E3 ubiquitin-protein ligase TRAIP (Traip), Mus musculus

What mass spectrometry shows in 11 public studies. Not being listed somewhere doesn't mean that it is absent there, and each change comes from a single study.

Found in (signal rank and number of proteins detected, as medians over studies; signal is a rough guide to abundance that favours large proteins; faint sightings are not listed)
calvaria — no. 800 of 4600 (1 study)
CGR8 cells — no. 3400 of 6000 (1 study)
embryonic stem cells — no. 3600 of 5600 (1 study)
somites — no. 5200 of 7800 (1 study)

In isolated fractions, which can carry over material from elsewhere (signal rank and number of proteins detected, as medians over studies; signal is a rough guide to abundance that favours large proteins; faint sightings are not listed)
embryonic stem cells, chromatin — no. 1400 of 7900 (1 study)

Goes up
CD3/CD28 stimulation for 48 h vs not stimulated, Foxk1 knockout — CD8+ T cells from wild-type mice — quantified only in KO 48 h (n=4)
early pachytene vs zygotene spermatocytes — sorted male germ cells from mouse testis — 1.8x (n=3)

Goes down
rapamycin vs no rapamycin, both with anti-IgM + anti-CD40 + IL-4 — primary B cells from mouse lymph nodes, activated in culture — quantified only in IgM+CD40+IL-4 (n=3)
200 nM halofuginone (5 h) vs untreated, in eIF2α S/S cells — mouse embryonic fibroblasts with wild-type eIF2α (S/S) — 1.7x (n=2)
200 nM halofuginone (5 h) vs untreated, in eIF2α A/A cells — mouse embryonic fibroblasts with non-phosphorylatable eIF2α (S51A, A/A) — 2.2x (n=2)
Ctu1 knockout vs control, both with 50 nM rapamycin — mouse EPP2 pancreatic cancer cells with doxycycline-induced Cas9 — 2.4x (n=5)
50 nM rapamycin (40 h) vs DMSO in Ctu1 knockout cells — mouse EPP2 pancreatic cancer cells with doxycycline-induced Cas9 — 2.6x (n=5)
Slc6a6 (TauT) knockout vs wild type — Lin-negative leukemia stem cells sorted from spleens of leukemic mice — 1.6x (n=5)
zygotene vs leptotene spermatocytes — sorted male germ cells from mouse testis — 1.7x (n=3)